# Proteins biotinylated near p300 in mouse embryonic stem cells

Mouse embryonic stem cells expressing the histone acetyltransferase p300 fused to a biotin ligase were given biotin, and biotinylated proteins were captured on streptavidin and compared with captures from cells not given biotin. p300 is a coactivator that marks active enhancers, so labelled proteins indicate the factors present at enhancers.

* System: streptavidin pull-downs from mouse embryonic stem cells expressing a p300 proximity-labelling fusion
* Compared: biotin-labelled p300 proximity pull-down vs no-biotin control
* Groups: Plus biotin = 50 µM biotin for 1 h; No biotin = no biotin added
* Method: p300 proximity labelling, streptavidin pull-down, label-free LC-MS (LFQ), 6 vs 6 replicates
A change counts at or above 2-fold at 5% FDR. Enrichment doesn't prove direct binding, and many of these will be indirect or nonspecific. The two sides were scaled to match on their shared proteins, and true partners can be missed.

Of 1499 proteins tested, 131 were enriched.

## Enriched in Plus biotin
Histone acetyltransferase p300 (Ep300): 27000×, 6/6 agree, q=0.0004; Pre-mRNA-splicing factor SYF1 (Xab2): 550×, 6/6 agree, q=0.002; HAUS augmin-like complex, subunit 6 (Haus6): 340×, 6/6 agree, q=0.02; Probable JmjC domain-containing histone demethylation protein 2C (Jmjd1c): 300×, 6/6 agree, q=0.01; Homeobox protein NANOG (Nanog): 190×, 6/6 agree, q=0.004; Nuclear receptor coactivator 3 (Ncoa3): 170×, 6/6 agree, q=0.007; Proline-rich protein 12 (Prr12): 140×, 6/6 agree, q=0.04; Zinc finger protein 609 (Znf609): 120×, 6/6 agree, q=0.004; Transcription factor Gibbin (Ahdc1): 120×, 6/6 agree, q=0.004; UDP-N-acetylglucosamine--peptide N-acetylglucosaminyltransferase 110 kDa subunit (Ogt): 100×, 6/6 agree, q=0.01; F-box-like/WD repeat-containing protein TBL1X (Tbl1x): 92×, 6/6 agree, q=0.007; SWI/SNF-related matrix-associated actin-dependent regulator of chromatin subfamily A member 4 (Smarca4): 87×, 6/6 agree, q=0.008; Pre-mRNA-splicing factor ISY1 homolog (Isy1): 73×, 6/6 agree, q=0.01; WD repeat-containing protein 5 (Wdr5): 64×, 6/6 agree, q=0.008; SWI/SNF complex subunit SMARCC1 (Smarcc1): 62×, 6/6 agree, q=0.02; Lymphocyte-specific helicase (Hells): 46×, 6/6 agree, q=0.02.
Host cell factor 1 (Hcfc1): 28×, 6/6 agree, q=0.02; Nucleus accumbens-associated protein 1 (Nacc1): 15×, 6/6 agree, q=0.02; Actin-like protein 6A (Actl6a): 8.9×, 6/6 agree, q=0.04; E3 ubiquitin-protein ligase UBR5 (Ubr5): 8.9×, 6/6 agree, q=0.02; Nuclear pore complex protein Nup50 (Nup50): 7.3×, 6/6 agree, q=0.03; Serine/threonine-protein kinase greatwall (Mastl): 6.4×, 6/6 agree, q=0.01; Probable ATP-dependent RNA helicase DDX46 (Ddx46): 5.6×, 6/6 agree, q=0.04; Histone deacetylase 1 (Hdac1): 5×, 6/6 agree, q=0.04; Pre-mRNA-processing factor 40 homolog A (Prpf40a): 4.6×, 6/6 agree, q=0.01; Recombining binding protein suppressor of hairless (Rbpj): 2.9×, 6/6 agree, q=0.02; Nuclear autoantigenic sperm protein (Nasp): 2.6×, 6/6 agree, q=0.03; KN motif and ankyrin repeat domain-containing protein 2 (Kank2): 2.1×, 6/6 agree, q=0.03.

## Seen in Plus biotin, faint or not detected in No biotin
Mediator of RNA polymerase II transcription subunit 15 (Med15): 6/6 replicates; Histone-lysine N-methyltransferase 2C (Kmt2c): 6/6 replicates; Nuclear receptor corepressor 1 (Ncor1): 6/6 replicates; E3 ubiquitin-protein ligase TRIM11 (Trim11): 6/6 replicates; Set1/Ash2 histone methyltransferase complex subunit ASH2 (Ash2l): 6/6 replicates; Transcriptional coactivator YAP1 (Yap1): 6/6 replicates; Nuclear receptor coactivator 1 (Ncoa1): 6/6 replicates; Nuclear receptor coactivator 6 (Ncoa6): 6/6 replicates; Retinoblastoma-binding protein 5 (Rbbp5): 6/6 replicates; Histone lysine acetyltransferase CREBBP (Crebbp): 6/6 replicates; Protein dpy-30 homolog (Dpy30): 6/6 replicates; Sal-like protein 4 (Sall4): 6/6 replicates; B-cell CLL/lymphoma 9 protein (Bcl9): 6/6 replicates; Mastermind-like protein 1 (Maml1): 6/6 replicates; Peptidyl-prolyl cis-trans isomerase E (Ppie): 6/6 replicates; Outer kinetochore KNL1 complex subunit KNL1 (Knl1): 6/6 replicates; Pygopus 2 (Pygo2): 6/6 replicates.
F-box-like/WD repeat-containing protein TBL1XR1 (Tbl1xr1): 6/6 replicates; Transcriptional-regulating factor 1 (Trerf1): 6/6 replicates; B-cell CLL/lymphoma 9-like protein (Bcl9l): 6/6 replicates; Zinc finger MIZ domain-containing protein 2 (Zmiz2): 6/6 replicates; U4/U6 small nuclear ribonucleoprotein Prp3 (Prpf3): 6/6 replicates; SWI/SNF-related matrix-associated actin-dependent regulator of chromatin subfamily E member 1 (Smarce1): 6/6 replicates; Methylcytosine dioxygenase TET1 (Tet1): 6/6 replicates; Krueppel-like factor 4 (Klf4): 6/6 replicates; Single-stranded DNA-binding protein 3 (Ssbp3): 6/6 replicates; E1A-binding protein p400 (Ep400): 5/6 replicates; Genetic suppressor element 1 (Gse1): 6/6 replicates; HAUS augmin-like complex subunit 8 (Haus8): 6/6 replicates; Myb-related protein B (Mybl2): 6/6 replicates; Mediator of RNA polymerase II transcription subunit 12 (Med12): 6/6 replicates; Breast cancer type 2 susceptibility protein homolog (Brca2): 6/6 replicates; Rac GTPase-activating protein 1 (Racgap1): 6/6 replicates; Transducin-like enhancer protein 3 (Tle3): 6/6 replicates.
Stimulated by retinoic acid gene 8 protein (Stra8): 6/6 replicates; PAXIP1-associated glutamate-rich protein 1A (Pagr1a): 6/6 replicates; SWI/SNF-related matrix-associated actin-dependent regulator of chromatin subfamily D member 1 (Smarcd1): 6/6 replicates; Uncharacterized protein C15orf39 homolog (1700017B05Rik): 6/6 replicates; Proline and serine-rich protein 1 (Proser1): 6/6 replicates; Mitotic deacetylase associated SANT domain protein (Mideas): 6/6 replicates; DNA excision repair protein ERCC-5 (Ercc5): 6/6 replicates; Mediator of RNA polymerase II transcription subunit 17 (Med17): 6/6 replicates; Cap-specific mRNA (nucleoside-2'-O-)-methyltransferase 1 (Cmtr1): 6/6 replicates; Zinc finger protein GLI2 (Gli2): 6/6 replicates; Mediator of RNA polymerase II transcription subunit 22 (Med22): 5/6 replicates; Zinc finger protein ubi-d4 (Dpf2): 6/6 replicates; Ubiquitin carboxyl-terminal hydrolase BAP1 (Bap1): 6/6 replicates; Chromodomain-helicase-DNA-binding protein 9 (Chd9): 6/6 replicates; LIM domain-binding protein 1 (Ldb1): 6/6 replicates; Mediator of RNA polymerase II transcription subunit 13-like (Med13l): 6/6 replicates; Transducin-like enhancer protein 4 (Tle4/Tle1): 6/6 replicates.
Krueppel-like factor 5 (Klf5): 6/6 replicates; AT-rich interactive domain-containing protein 1B (Arid1b): 6/6 replicates; General transcription factor II-I repeat domain-containing protein 1 (Gtf2ird1): 5/6 replicates; Integrator complex subunit 13 (IntS13): 5/6 replicates; Lysine-specific demethylase 3B (Kdm3b): 6/6 replicates; Transcription factor 7-like 1 (Tcf7l1): 6/6 replicates; SWI/SNF-related matrix-associated actin-dependent regulator of chromatin subfamily B member 1 (Smarcb1): 6/6 replicates; Myocyte-specific enhancer factor 2D (Mef2d): 6/6 replicates; Forkhead box protein O1 (Foxo1): 6/6 replicates; Mediator of RNA polymerase II transcription subunit 8 (Med8): 6/6 replicates; Mediator of RNA polymerase II transcription subunit 13 (Med13): 6/6 replicates; Mediator of RNA polymerase II transcription subunit 11 (Med11): 5/6 replicates; Protein capicua homolog (Cic): 6/6 replicates; AT-rich interactive domain-containing protein 3B (Arid3b): 6/6 replicates; Deoxynucleotidyltransferase terminal-interacting protein 1 (Dnttip1): 6/6 replicates; Transcription factor JunB (Junb): 6/6 replicates; Histone-lysine N-methyltransferase, H3 lysine-79 specific (Dot1l): 6/6 replicates.
Mediator of RNA polymerase II transcription subunit 6 (Med6): 6/6 replicates; Tyrosyl-DNA phosphodiesterase 2 (Tdp2): 6/6 replicates; G patch domain-containing protein 1 (Gpatch1): 6/6 replicates; Putative Polycomb group protein ASXL2 (Asxl2): 6/6 replicates; Zinc finger protein 318 (Znf318): 6/6 replicates; Retinoic acid receptor RXR-alpha (Rxra): 6/6 replicates; DNA-binding protein RFX7 (Rfx7): 6/6 replicates; Outer kinetochore KNL1 complex subunit ZWINT (Zwint): 6/6 replicates; G protein pathway suppressor 2 (Gps2): 6/6 replicates; Aryl hydrocarbon receptor nuclear translocator (Arnt): 6/6 replicates; HAUS augmin-like complex subunit 2 (Haus2): 6/6 replicates; Metal regulatory transcription factor 1 (Mtf1): 6/6 replicates; Probable ATP-dependent RNA helicase DHX35 (Dhx35): 6/6 replicates; Cleavage stimulation factor subunit 2 (Cstf2): 6/6 replicates; BRD4-interacting chromatin-remodeling complex-associated protein-like (Bicral): 6/6 replicates; Cell division cycle and apoptosis regulator protein 1 (Ccar1): 6/6 replicates; Protein lin-54 homolog (Lin54): 5/6 replicates.
BUD13 homolog (Bud13): 6/6 replicates; HAUS augmin-like complex subunit 7 (Haus7): 5/6 replicates; Mediator of RNA polymerase II transcription subunit 20 (Med20): 6/6 replicates; Mediator of RNA polymerase II transcription subunit 14 (Med14): 5/6 replicates; Mediator of RNA polymerase II transcription subunit 4 (Med4): 6/6 replicates; Histone deacetylase complex subunit SAP130 (Sap130): 6/6 replicates; Lysine-specific histone demethylase 1B (Kdm1b): 6/6 replicates; Aftiphilin (Aftph): 6/6 replicates; RNA-binding motif protein, X-linked 2 (Rbmx2): 6/6 replicates; Mediator of RNA polymerase II transcription subunit 27 (Med27): 6/6 replicates; Mediator of RNA polymerase II transcription subunit 1 (Med1): 6/6 replicates; BRCA2-interacting transcriptional repressor EMSY (Emsy): 6/6 replicates; Histone deacetylase 2 (Hdac2): 5/6 replicates; REST corepressor 2 (Rcor2): 5/6 replicates; Chromobox protein homolog 1 (Cbx1): 6/6 replicates; Protein NPAT (Npat): 6/6 replicates; Protein CBFA2T2 (Cbfa2t2): 6/6 replicates.
Jupiter microtubule associated homolog 2 (Jpt2): 6/6 replicates.

p300 itself is the most enriched protein, as expected for the bait. Its neighbours include the paralogue CBP, nuclear receptor coactivators NCOA1, NCOA3 and NCOA6, SWI/SNF and MLL/COMPASS subunits (SMARCA4, SMARCC1, WDR5, ASH2L, RBBP5, KMT2C) and the pluripotency factors NANOG and SALL4, matching the enhancer landscape of embryonic stem cells.